DG 18:1_19:0

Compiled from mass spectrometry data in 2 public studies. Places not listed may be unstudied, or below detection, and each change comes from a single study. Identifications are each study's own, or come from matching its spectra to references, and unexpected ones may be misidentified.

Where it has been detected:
  heart (Mus musculus) [1 study]
  liver (Mus musculus) [1 study]
  liver tumor (Mus musculus) [1 study]